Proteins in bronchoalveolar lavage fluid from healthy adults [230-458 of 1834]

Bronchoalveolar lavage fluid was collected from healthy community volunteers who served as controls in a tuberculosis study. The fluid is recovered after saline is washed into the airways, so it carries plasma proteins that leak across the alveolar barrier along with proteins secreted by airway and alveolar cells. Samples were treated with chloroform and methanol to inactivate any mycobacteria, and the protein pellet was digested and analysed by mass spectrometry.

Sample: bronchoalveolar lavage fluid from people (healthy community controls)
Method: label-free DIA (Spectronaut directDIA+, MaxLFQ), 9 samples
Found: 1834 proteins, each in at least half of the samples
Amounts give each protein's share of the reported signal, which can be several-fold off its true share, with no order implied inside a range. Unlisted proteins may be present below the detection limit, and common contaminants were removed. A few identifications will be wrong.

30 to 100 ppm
gene_name	accession	description
A0A0G2JRQ6	A0A0G2JRQ6	Ig-like domain-containing protein
A0A0J9YY99	A0A0J9YY99	Ig-like domain-containing protein
ABHD14B	Q96IU4	Putative protein-lysine deacylase ABHD14B
ACP1	P24666	Low molecular weight phosphotyrosine protein phosphatase
ACP5	P13686	Tartrate-resistant acid phosphatase type 5
ACTN4	O43707	Alpha-actinin-4
ACTR2	P61160	Actin-related protein 2
ADH1C	P00326	Alcohol dehydrogenase 1C
ADH5	P11766	Alcohol dehydrogenase class-3
AHCY	P23526	Adenosylhomocysteinase
AKR1B10	O60218	Aldo-keto reductase family 1 member B10
AKR1C3	P42330	Aldo-keto reductase family 1 member C3
ALCAM	Q13740	CD166 antigen
ALDOC	P09972	Fructose-bisphosphate aldolase C
ALOX15	P16050	Polyunsaturated fatty acid lipoxygenase ALOX15
ANXA11	P50995	Annexin A11
ANXA7	P20073	Annexin A7
APOB	P04114	Apolipoprotein B-100
APOE	P02649	Apolipoprotein E
ARPC2	O15144	Actin-related protein 2/3 complex subunit 2
ARPC4	P59998	Actin-related protein 2/3 complex subunit 4
ATP1A1	P05023	Sodium/potassium-transporting ATPase subunit alpha-1
BLVRA	P53004	Biliverdin reductase A
BLVRB	P30043	Flavin reductase (NADPH)
BPIFB2	Q8N4F0	BPI fold-containing family B member 2
C11orf54	Q9H0W9	Ester hydrolase C11orf54
C1QA	P02745	Complement C1q subcomponent subunit A
C1QB	P02746	Complement C1q subcomponent subunit B
C1QC	P02747	Complement C1q subcomponent subunit C
C1R	P00736	Complement C1r subcomponent
C5	P01031	Complement C5
C6	P13671	Complement component C6
C8A	P07357	Complement component C8 alpha chain
C8B	P07358	Complement component C8 beta chain
C8G	P07360	Complement component C8 gamma chain
CA2	P00918	Carbonic anhydrase 2
CALR	P27797	Calreticulin
CAPN2	P17655	Calpain-2 catalytic subunit
CAPNS1	P04632	Calpain small subunit 1
CAPZB	P47756	F-actin-capping protein subunit beta
CBR3	O75828	Carbonyl reductase [NADPH] 3
CCT8	P50990	T-complex protein 1 subunit theta
CD14	P08571	Monocyte differentiation antigen CD14
CD163	Q86VB7	Scavenger receptor cysteine-rich type 1 protein M130
CD55	P08174	Complement decay-accelerating factor
CES1	P23141	Liver carboxylesterase 1
CFD	P00746	Complement factor D
CHI3L1	P36222	Chitinase-3-like protein 1
CKB	P12277	Creatine kinase B-type
CLTC	Q00610	Clathrin heavy chain 1
CMPK1	P30085	UMP-CMP kinase
CORO1A	P31146	Coronin-1A
CORO1B	Q9BR76	Coronin-1B
CORO1C	Q9ULV4	Coronin-1C
CRTAC1	Q9NQ79	Cartilage acidic protein 1
CTNNA1	P35221	Catenin alpha-1
CZIB	Q9NWV4	CXXC motif containing zinc binding protein
DDAH1	O94760	N(G),N(G)-dimethylarginine dimethylaminohydrolase 1
DDAH2	O95865	Putative hydrolase DDAH2
DDX39B	Q13838	Spliceosome RNA helicase DDX39B
DPP3	Q9NY33	Dipeptidyl peptidase 3
DSP	P15924	Desmoplakin
DSTN	P60981	Destrin
EEF1G	P26641	Elongation factor 1-gamma
EIF6	P56537	Eukaryotic translation initiation factor 6
EML2	O95834	Echinoderm microtubule-associated protein-like 2
ESD	P10768	S-formylglutathione hydrolase
F12	P00748	Coagulation factor XII
FABP3	P05413	Fatty acid-binding protein, heart
FCGR3A	P08637	Low affinity immunoglobulin gamma Fc region receptor III-A
FDPS	P14324	Farnesyl pyrophosphate synthase
FETUB	Q9UGM5	Fetuin-B
FKBP1A	P62942	Peptidyl-prolyl cis-trans isomerase FKBP1A
FLNB	O75369	Filamin-B
G6PD	P11413	Glucose-6-phosphate 1-dehydrogenase
GALM	Q96C23	Galactose mutarotase
GAPDH	P04406	Glyceraldehyde-3-phosphate dehydrogenase
GCHFR	P30047	GTP cyclohydrolase 1 feedback regulatory protein
GDI1	P31150	Rab GDP dissociation inhibitor alpha
GGCT	O75223	Gamma-glutamylcyclotransferase
GLIPR2	Q9H4G4	Golgi-associated plant pathogenesis-related protein 1
GLUL	P15104	Glutamine synthetase
GMFG	O60234	Glia maturation factor gamma
GNB1	P62873	Guanine nucleotide-binding protein G(I)/G(S)/G(T) subunit beta-1
GNB2	P62879	Guanine nucleotide-binding protein G(I)/G(S)/G(T) subunit beta-2
GPD1	P21695	Glycerol-3-phosphate dehydrogenase [NAD(+)], cytoplasmic
GPNMB	Q14956	Transmembrane glycoprotein NMB
GPX1	P07203	Glutathione peroxidase 1
GPX4	P36969	Phospholipid hydroperoxide glutathione peroxidase GPX4
GRN	P28799	Progranulin
GSS	P48637	Glutathione synthetase
H4C1	P62805	Histone H4
HAGH	Q16775	Hydroxyacylglutathione hydrolase, mitochondrial
HEXB	P07686	Beta-hexosaminidase subunit beta
HK1	P19367	Hexokinase-1
HLA-A	P04439	HLA class I histocompatibility antigen, A alpha chain
HLA-B	P01889	HLA class I histocompatibility antigen, B alpha chain
HLA-DRB1	P01911	HLA class II histocompatibility antigen, DRB1 beta chain
HNRNPA2B1	P22626	Heterogeneous nuclear ribonucleoproteins A2/B1
HNRNPD	Q14103	Heterogeneous nuclear ribonucleoprotein D0
HPR	P00739	Haptoglobin-related protein
HSP90B1	P14625	Endoplasmin
HSPA5	P11021	Endoplasmic reticulum chaperone BiP
HSPB1	P04792	Heat shock protein beta-1
IDH1	O75874	Isocitrate dehydrogenase [NADP] cytoplasmic
IFI30	P13284	Gamma-interferon-inducible lysosomal thiol reductase
IGHV1-18	A0A0C4DH31	Immunoglobulin heavy variable 1-18
IGHV1-46	P01743	Immunoglobulin heavy variable 1-46
IGHV3-15	A0A0B4J1V0	Immunoglobulin heavy variable 3-15
IGHV3-38	A0A0C4DH36	Probable non-functional immunoglobulin heavy variable 3-38
IGHV3-43	A0A0B4J1X8	Immunoglobulin heavy variable 3-43
IGHV3-64	A0A075B6Q5	Immunoglobulin heavy variable 3-64
IGHV3OR15-7	A0A075B7D8	Immunoglobulin heavy variable 3/OR15-7 (pseudogene)
IGHV5-51	A0A0C4DH38	Immunoglobulin heavy variable 5-51
IGKV1-8	A0A0C4DH67	Immunoglobulin kappa variable 1-8
IGLV2-11	P01706	Immunoglobulin lambda variable 2-11
IGLV3-10	A0A075B6K4	Immunoglobulin lambda variable 3-10
IGLV4-69	A0A075B6H9	Immunoglobulin lambda variable 4-69
IGLV9-49	A0A0B4J1Y8	Immunoglobulin lambda variable 9-49
IL18	Q14116	Interleukin-18
IMPA1	P29218	Inositol monophosphatase 1
IQGAP1	P46940	Ras GTPase-activating-like protein IQGAP1
ITGB2	P05107	Integrin beta-2
JUP	P14923	Junction plakoglobin
KCTD12	Q96CX2	BTB/POZ domain-containing protein KCTD12
KLKB1	P03952	Plasma kallikrein
LAMP1	P11279	Lysosome-associated membrane glycoprotein 1
LAMP2	P13473	Lysosome-associated membrane glycoprotein 2
LDHA	P00338	L-lactate dehydrogenase A chain
LDHB	P07195	L-lactate dehydrogenase B chain
LEG1	Q6P5S2	Protein LEG1 homolog
LMNA	P02545	Prelamin-A/C
LUM	P51884	Lumican
LXN	Q9BS40	Latexin
MAPK1	P28482	Mitogen-activated protein kinase 1
MARCO	Q9UEW3	Macrophage receptor MARCO
MIF	P14174	Macrophage migration inhibitory factor
MSLN	Q13421	Mesothelin
MUC5AC	P98088	Mucin-5AC
MVP	Q14764	Major vault protein
MYH9	P35579	Myosin-9
MYL6	P60660	Myosin light polypeptide 6
NANS	Q9NR45	N-acetylneuraminate-9-phosphate synthase
NHERF1	O14745	Na(+)/H(+) exchange regulatory cofactor NHE-RF1
NPEPPS	P55786	Puromycin-sensitive aminopeptidase
NUDT5	Q9UKK9	ADP-sugar pyrophosphatase
OSCAR	Q8IYS5	Osteoclast-associated immunoglobulin-like receptor
OTUB1	Q96FW1	Ubiquitin thioesterase OTUB1
P4HB	P07237	Protein disulfide-isomerase
PABPC1	P11940	Polyadenylate-binding protein 1
PCBD1	P61457	Pterin-4-alpha-carbinolamine dehydratase
PCBP1	Q15365	Poly(rC)-binding protein 1
PDCD6IP	Q8WUM4	Programmed cell death 6-interacting protein
PDIA3	P30101	Protein disulfide-isomerase A3
PEPD	P12955	Xaa-Pro dipeptidase
PFN2	P35080	Profilin-2
PGC	P20142	Gastricsin
PGLS	O95336	6-phosphogluconolactonase
PGM1	P36871	Phosphoglucomutase-1
PHPT1	Q9NRX4	14 kDa phosphohistidine phosphatase
PIR	O00625	Pirin
PLD3	Q8IV08	5'-3' exonuclease PLD3
PPIB	P23284	Peptidyl-prolyl cis-trans isomerase B
PREP	P48147	Prolyl endopeptidase
PROS1	P07225	Vitamin K-dependent protein S
PRR4	Q16378	Proline-rich protein 4
PSAP	P07602	Prosaposin
PSMA1	P25786	Proteasome subunit alpha type-1
PSMA3	P25788	Proteasome subunit alpha type-3
PSMA4	P25789	Proteasome subunit alpha type-4
PSMA5	P28066	Proteasome subunit alpha type-5
PSMA6	P60900	Proteasome subunit alpha type-6
PSMA7	O14818	Proteasome subunit alpha type-7
PSMB1	P20618	Proteasome subunit beta type-1
PSMB4	P28070	Proteasome subunit beta type-4
PSMB9	P28065	Proteasome subunit beta type-9
PSMD7	P51665	26S proteasome non-ATPase regulatory subunit 7
PSME1	Q06323	Proteasome activator complex subunit 1
PTPA	Q15257	Serine/threonine-protein phosphatase 2A activator
RAC1	P63000	Ras-related C3 botulinum toxin substrate 1
RALB	P11234	Ras-related protein Ral-B
RBP4	P02753	Retinol-binding protein 4
RHOA	P61586	Transforming protein RhoA
RNPEP	Q9H4A4	Aminopeptidase B
RSU1	Q15404	Ras suppressor protein 1
S100A4	P26447	Protein S100-A4
S100A6	P06703	Protein S100-A6
S100A8	P05109	Protein S100-A8
S100A9	P06702	Protein S100-A9
S100P	P25815	Protein S100-P
SDCBP	O00560	Syntenin-1
SERPINA4	P29622	Kallistatin
SERPINA6	P08185	Corticosteroid-binding globulin
SERPINB8	P50452	Serpin B8
SERPIND1	P05546	Heparin cofactor 2
SH3BGRL	O75368	Adapter SH3BGRL
SH3BGRL3	Q9H299	SH3 domain-binding glutamic acid-rich-like protein 3
SLC34A2	O95436	Sodium-dependent phosphate transport protein 2B
SLC44A4	Q53GD3	Choline transporter-like protein 4
SPINT1	O43278	Kunitz-type protease inhibitor 1
SRI	P30626	Sorcin
STIP1	P31948	Stress-induced-phosphoprotein 1
SUSD2	Q9UGT4	Sushi domain-containing protein 2
TBCA	O75347	Tubulin-specific chaperone A
TFRC	P02786	Transferrin receptor protein 1
TGFBI	Q15582	Transforming growth factor-beta-induced protein ig-h3
TIMP1	P01033	Metalloproteinase inhibitor 1
TLN1	Q9Y490	Talin-1
TPM3	P06753	Tropomyosin alpha-3 chain
TPP1	O14773	Tripeptidyl-peptidase 1
TPT1	P13693	Translationally-controlled tumor protein
TUBB4B	P68371	Tubulin beta-4B chain
TXNDC17	Q9BRA2	Thioredoxin domain-containing protein 17
TXNL1	O43396	Thioredoxin-like protein 1
UBE2L3	P68036	Ubiquitin-conjugating enzyme E2 L3
UBE2M	P61081	NEDD8-conjugating enzyme Ubc12
UBE2N	P61088	Ubiquitin-conjugating enzyme E2 N
UBE2V1	Q13404	Ubiquitin-conjugating enzyme E2 variant 1
UCHL1	P09936	Ubiquitin carboxyl-terminal hydrolase isozyme L1
UFC1	Q9Y3C8	Ubiquitin-fold modifier-conjugating enzyme 1
UGP2	Q16851	UTP--glucose-1-phosphate uridylyltransferase
VCL	P18206	Vinculin
VCP	P55072	Transitional endoplasmic reticulum ATPase
VSIG4	Q9Y279	V-set and immunoglobulin domain-containing protein 4
WARS1	P23381	Tryptophan--tRNA ligase, cytoplasmic
WDR1	O75083	WD repeat-containing protein 1
YWHAG	P61981	14-3-3 protein gamma
YWHAH	Q04917	14-3-3 protein eta
ZG16B	Q96DA0	Pancreatic adenocarcinoma up-regulated factor